Title: ZMO1027 Anaerobic ribonucleoside-triphosphate reductase activating protein in Zymomonas mobilis

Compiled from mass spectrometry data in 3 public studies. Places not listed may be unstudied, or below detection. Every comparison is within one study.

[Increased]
  Zymomonas mobilis ZM4 cultures grown anaerobically | 25% hydrolysate vs minimal medium | 2.1× (n=3)
  Zymomonas mobilis ZM4 cultures grown anaerobically | 50% hydrolysate vs minimal medium | 2.2× (n=3)
  Zymomonas mobilis ZM4 cultures grown anaerobically | 0.15 M isobutanol vs untreated minimal medium | 1.8× (n=4)

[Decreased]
  Zymomonas mobilis ZM4 cultures in minimal glucose medium | oxygen exposure for 30 min vs anaerobic time zero | 1.5× (n=3)
  Zymomonas mobilis ZM4 cultures in minimal glucose medium | oxygen exposure for 60 min vs anaerobic time zero | 1.6× (n=3)
  Zymomonas mobilis ZM4 cultures in minimal glucose medium | oxygen exposure for 120 min vs anaerobic time zero | 1.8× (n=3)
  cell pellets of Zymomonas mobilis ZM4 expressing Caulobacter crescentus glycosyl hydrolase GH3 | cellobiose-adapted growth vs glucose growth | 2.1× (n=3)
  Zymomonas mobilis ZM4 cultures grown anaerobically | 0.3 M ethanol vs untreated minimal medium | 1.7× (n=3)